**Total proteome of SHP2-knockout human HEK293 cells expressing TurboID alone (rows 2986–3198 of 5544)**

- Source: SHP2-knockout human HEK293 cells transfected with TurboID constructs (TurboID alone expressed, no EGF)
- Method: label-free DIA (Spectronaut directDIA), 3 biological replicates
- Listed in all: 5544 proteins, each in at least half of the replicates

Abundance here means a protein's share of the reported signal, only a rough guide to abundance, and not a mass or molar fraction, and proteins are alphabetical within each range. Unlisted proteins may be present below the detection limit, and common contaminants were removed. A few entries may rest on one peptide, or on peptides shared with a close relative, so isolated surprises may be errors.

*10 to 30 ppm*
AASS (Alpha-aminoadipic semialdehyde synthase, mitochondrial); ABCD1 (ATP-binding cassette sub-family D member 1); ABHD12 (Lysophosphatidylserine lipase ABHD12); ACOT8 (Acyl-coenzyme A thioesterase 8); AGL (Glycogen debranching enzyme); AGO2 (Protein argonaute-2); AHCYL1 (S-adenosylhomocysteine hydrolase-like protein 1); AKAP1 (A-kinase anchor protein 1, mitochondrial); AMPD2 (AMP deaminase 2); ARAF (Serine/threonine-protein kinase A-Raf); ARHGEF6 (Rho guanine nucleotide exchange factor 6); ARMC6 (Armadillo repeat-containing protein 6); AS3MT (Arsenite methyltransferase); ASCC1 (Activating signal cointegrator 1 complex subunit 1); ATP2C1 (Calcium-transporting ATPase type 2C member 1); B3GLCT (Beta-1,3-glucosyltransferase); BCAP29 (B-cell receptor-associated protein 29); BID (BH3-interacting domain death agonist); BMI1 (Polycomb complex protein BMI-1); BRCC3 (Lys-63-specific deubiquitinase BRCC36); C11orf98 (Uncharacterized protein C11orf98); C14orf159 (\UPF0317 protein C14orf159, mitochondrial (Fragment)\); C15orf40 (UPF0235 protein C15orf40); CASP7 (Caspase-7); CCDC117 (Coiled-coil domain-containing protein 117); CDK11B/CDK11A (Cyclin-dependent kinase 11B); CDKN2AIP (CDKN2A-interacting protein); CELSR3 (Cadherin EGF LAG seven-pass G-type receptor 3); CENPB (Major centromere autoantigen B); CENPV (Centromere protein V).
CHD3 (Chromodomain-helicase-DNA-binding protein 3); CHM (Rab proteins geranylgeranyltransferase component A 1); CIAO2B (Cytosolic iron-sulfur assembly component 2B); CMC2 (COX assembly mitochondrial protein 2 homolog); CNOT3 (CCR4-NOT transcription complex subunit 3); COL6A1 (Collagen alpha-1(VI) chain); COQ9 (Ubiquinone biosynthesis protein COQ9, mitochondrial); CORO1A (Coronin-1A); COX17 (Cytochrome c oxidase copper chaperone); COX20 (Cytochrome c oxidase assembly protein COX20, mitochondrial); CRNKL1 (Crooked neck-like protein 1); CSTF2T (Cleavage stimulation factor subunit 2 tau variant); CTTNBP2NL (CTTNBP2 N-terminal-like protein); CUL5 (Cullin-5); DCP1A (mRNA-decapping enzyme 1A); DEGS1 (Sphingolipid delta(4)-desaturase DES1); DERA (Deoxyribose-phosphate aldolase); DHX29 (ATP-dependent RNA helicase DHX29); DHX40 (Probable ATP-dependent RNA helicase DHX40); DMD (Dystrophin); DNAJC5 (DnaJ homolog subfamily C member 5); DPAGT1 (UDP-N-acetylglucosamine--dolichyl-phosphate N-acetylglucosaminephosphotransferase); DSG2 (Desmoglein-2); DUS3L (tRNA-dihydrouridine(47) synthase [NAD(P)(+)]-like); DYNLT1 (Dynein light chain Tctex-type 1); E9PSI1 (Transmembrane 9 superfamily member); EFL1 (Elongation factor-like GTPase 1); EXOSC5 (Exosome complex component RRP46); EZH2 (Histone-lysine N-methyltransferase EZH2); FAM76B (Protein FAM76B).
FER (Tyrosine-protein kinase Fer); FNTB (Protein farnesyltransferase subunit beta); FOXK2 (Forkhead box protein K2); FRG1 (Protein FRG1); GABARAPL2 (Gamma-aminobutyric acid receptor-associated protein-like 2); GABPA (GA-binding protein alpha chain); GATD1 (Glutamine amidotransferase-like class 1 domain-containing protein 1); GDPD1 (Lysophospholipase D GDPD1); GFER (FAD-linked sulfhydryl oxidase ALR); GINS3 (DNA replication complex GINS protein PSF3); GMPPA (Mannose-1-phosphate guanylyltransferase regulatory subunit alpha); GPALPP1 (GPALPP motifs-containing protein 1); GPR180 (Integral membrane protein GPR180); GPSM1 (G-protein-signaling modulator 1); GSPT2 (Eukaryotic peptide chain release factor GTP-binding subunit ERF3B); GSTZ1 (\Glutathione transferase zeta 1 (Maleylacetoacetate isomerase), isoform CRA_c); GTPBP3 (5-taurinomethyluridine-[tRNA] synthase subunit GTPB3, mitochondrial); HIGD2A (HIG1 domain family member 2A, mitochondrial); HINT3 (Adenosine 5'-monophosphoramidase HINT3); HIP1 (Huntingtin-interacting protein 1); HMGA1 (High mobility group protein HMG-I/HMG-Y); HSPA1L (HSPA1L); ISYNA1 (Inositol-3-phosphate synthase 1); ITGA5 (Integrin alpha-5); KDELR1 (ER lumen protein-retaining receptor 1); KDM6A (Lysine-specific demethylase 6A); KIAA2013 (Uncharacterized protein KIAA2013); LANCL2 (LanC-like protein 2); LIMD1 (LIM domain-containing protein 1); LIN28B (Protein lin-28 homolog B).
LNPK (Endoplasmic reticulum junction formation protein lunapark); LTV1 (Protein LTV1 homolog); MAGED1 (Melanoma-associated antigen D1); MAGOH (Protein mago nashi homolog); MAIP1 (m-AAA protease-interacting protein 1, mitochondrial); MAP2K4 (Dual specificity mitogen-activated protein kinase kinase 4); MAP7D1 (MAP7 domain-containing protein 1); MARK2 (Non-specific serine/threonine protein kinase); MCAM (Cell surface glycoprotein MUC18); MCUR1 (Mitochondrial calcium uniporter regulator 1); MEAK7 (MTOR-associated protein MEAK7); MECR (Enoyl-[acyl-carrier-protein] reductase, mitochondrial); MED1 (Mediator of RNA polymerase II transcription subunit 1); MIA2 (Melanoma inhibitory activity protein 2); MIA3 (Transport and Golgi organization protein 1 homolog); MIOS (GATOR2 complex protein MIOS); MPP1 (55 kDa erythrocyte membrane protein); MSMO1 (Methylsterol monooxygenase 1); MTA3 (Metastasis-associated protein MTA3); MTFR1L (Mitochondrial fission regulator 1-like); MTOR (Serine/threonine-protein kinase mTOR); MVD (Diphosphomevalonate decarboxylase); NGDN (Neuroguidin); NIFK (MKI67 FHA domain-interacting nucleolar phosphoprotein); NIPBL (Nipped-B-like protein); NKAP (NF-kappa-B-activating protein); NME6 (Nucleoside diphosphate kinase); NUDCD2 (NudC domain-containing protein 2); NUDT15 (Nucleotide triphosphate diphosphatase NUDT15); NUDT5 (ADP-sugar pyrophosphatase).
OGFR (Opioid growth factor receptor); OR5AC2 (Olfactory receptor 5AC2); ORC3 (Origin recognition complex subunit 3); ORC5 (Origin recognition complex subunit 5); OVCA2 (Esterase OVCA2); PARD6B (Partitioning defective 6 homolog beta); PATL1 (Protein PAT1 homolog 1); PDZD11 (PDZ domain-containing protein 11); PHRF1 (PHD and RING finger domain-containing protein 1); PI4K2A (Phosphatidylinositol 4-kinase type 2-alpha); PLD3 (5'-3' exonuclease PLD3); PNMA3 (Paraneoplastic antigen Ma3); PNO1 (RNA-binding protein PNO1); PODXL (Podocalyxin); POLD3 (DNA polymerase delta subunit 3); POLR2G (DNA-directed RNA polymerase II subunit RPB7); POLR3H (DNA-directed RNA polymerase III subunit RPC8); PPAN (Suppressor of SWI4 1 homolog); PRKCI (Protein kinase C iota type); PRXL2B (Prostamide/prostaglandin F synthase); PTPRF (Receptor-type tyrosine-protein phosphatase F); PWP2 (Periodic tryptophan protein 2 homolog); QNG1 (Queuosine 5'-phosphate N-glycosylase/hydrolase); RAB22A (Ras-related protein Rab-22A); RAB3GAP2 (Rab3 GTPase-activating protein non-catalytic subunit); RACGAP1 (Rac GTPase-activating protein 1); RADX (RPA-related protein RADX); RB1 (Retinoblastoma-associated protein); RBM33 (RNA-binding protein 33); RCOR1 (REST corepressor 1).
RCOR3 (REST corepressor 3); REPS1 (RalBP1-associated Eps domain-containing protein 1); RETREG3 (Reticulophagy regulator 3); RETSAT (All-trans-retinol 13,14-reductase); RFT1 (Man(5)GlcNAc(2)-PP-dolichol translocation protein RFT1); RFX1 (MHC class II regulatory factor RFX1); RHBDD2 (Rhomboid domain-containing protein 2); RIC8A (Chaperone Ric-8A); RIOK2 (Serine/threonine-protein kinase RIO2); RNF114 (E3 ubiquitin-protein ligase RNF114); RNF5 (E3 ubiquitin-protein ligase RNF5); RPS10-NUDT3 (RPS10-NUDT3 readthrough); RRP7A (Ribosomal RNA-processing protein 7 homolog A); SAP30BP (SAP30-binding protein); SGTA (Small glutamine-rich tetratricopeptide repeat-containing protein alpha); SLC25A14 (Brain mitochondrial carrier protein 1); SLC30A6 (Zinc transporter 6); SLC38A1 (Sodium-coupled neutral amino acid symporter 1); SMARCA2 (Probable global transcription activator SNF2L2); SMIM20 (Small integral membrane protein 20); SNTB2 (Beta-2-syntrophin); SNX9 (Sorting nexin-9); SORBS3 (Vinexin); SPECC1L (Cytospin-A); SPTY2D1 (Protein SPT2 homolog); SRR (Serine racemase); SRSF8 (Serine/arginine-rich splicing factor 8); SSU72 (RNA polymerase II subunit A C-terminal domain phosphatase SSU72); STING1 (Stimulator of interferon genes protein); STK39 (STE20/SPS1-related proline-alanine-rich protein kinase).
SZRD1 (SUZ RNA-binding domain-containing); TAF4 (Transcription initiation factor TFIID subunit 4); TBL3 (Transducin beta-like protein 3); TCAF1 (TRPM8 channel-associated factor 1); TDRKH (Tudor and KH domain-containing protein); TJP2 (Tight junction protein 2); TMEM245 (Transmembrane protein 245); TMEM30A (Cell cycle control protein 50A); TMOD1 (Tropomodulin-1); TOP2A (DNA topoisomerase 2-alpha); TOR1A (Torsin-1A); TP53I11 (Tumor protein p53-inducible protein 11); TP53I3 (Quinone oxidoreductase PIG3); TRIP12 (E3 ubiquitin-protein ligase TRIP12); TTC19 (Tetratricopeptide repeat protein 19, mitochondrial); TTF1 (Transcription termination factor 1); UBE3C (Ubiquitin-protein ligase E3C); UBE4A (Ubiquitin conjugation factor E4 A); UBXN7 (UBX domain-containing protein 7); USP30 (Ubiquitin carboxyl-terminal hydrolase 30); USP47 (Ubiquitin carboxyl-terminal hydrolase 47); USP48 (Ubiquitin carboxyl-terminal hydrolase 48); UTP25 (U3 small nucleolar RNA-associated protein 25 homolog); VPS26B (Vacuolar protein sorting-associated protein 26B); VPS37B (Vacuolar protein sorting-associated protein 37B); VRK1 (Serine/threonine-protein kinase VRK1); WAC (WW domain-containing adapter protein with coiled-coil); WFS1 (Wolframin); WIPF2 (WAS/WASL-interacting protein family member 2); YIF1B (Protein YIF1B).
ZBTB10 (Zinc finger and BTB domain-containing protein 10); ZBTB11 (Zinc finger and BTB domain-containing protein 11); ZC3HC1 (Zinc finger C3HC-type protein 1).